**rplS (Large ribosomal subunit protein bL19) in Francisella tularensis [A0Q858]**

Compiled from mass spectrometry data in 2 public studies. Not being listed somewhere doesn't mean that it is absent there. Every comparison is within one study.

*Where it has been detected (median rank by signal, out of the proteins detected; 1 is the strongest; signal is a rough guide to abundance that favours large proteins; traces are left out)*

- cultured cells | #95 of 1300 (1 study)

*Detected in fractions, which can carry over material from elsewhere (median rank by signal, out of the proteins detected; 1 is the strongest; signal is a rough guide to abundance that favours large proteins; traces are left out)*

- cultured cells, membranes | #42 of 1100 (1 study)

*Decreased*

- lpxD1 null mutant vs wild type, both at 18 °C [membrane-enriched fraction of Francisella tularensis subsp. novicida U112 cultures]: 1.9× (n=3)
- lpxD1 null mutant vs wild type, both at 21 °C [membrane-enriched fraction of Francisella tularensis subsp. novicida U112 cultures]: 1.8× (n=3)
- lpxD1 null mutant vs wild type, both at 25 °C [membrane-enriched fraction of Francisella tularensis subsp. novicida U112 cultures]: 1.6× (n=3)